EPB41L1 – Erythrocyte membrane protein band 4.1 like 1 in Chlorocebus sabaeus

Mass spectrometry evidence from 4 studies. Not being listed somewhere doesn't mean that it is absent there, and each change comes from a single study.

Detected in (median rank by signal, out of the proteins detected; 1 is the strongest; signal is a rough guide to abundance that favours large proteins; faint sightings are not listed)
- Vero E6 cells | rank 410 of 5100 (2 studies, 380 to 440)
- Vero E6 cells (Chlorocebus sabaeus with Severe acute respiratory syndrome coronavirus 2) | rank 600 of 4400 (3 studies, 530 to 1400)
- COS-7 cells | rank 2800 of 7900 (1 study)